Plasmodium falciparum Cleavage and polyadenylation specificity factor, putative (PF3D7_0318600)

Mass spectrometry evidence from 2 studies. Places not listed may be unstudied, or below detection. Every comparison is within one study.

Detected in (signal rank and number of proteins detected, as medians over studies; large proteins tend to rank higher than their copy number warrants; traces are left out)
- cultured cells; #2700 of 4200 (1 study)
- asexual blood stage (Plasmodium falciparum with Homo sapiens); #3600 of 5900 (1 study)
- gametocytes; #3300 of 4700 (1 study)

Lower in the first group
- Plasmodium falciparum parasites in cultured human red blood cells, whole cell lysate | GID2 knockout vs wild type | 1.5× (n=5)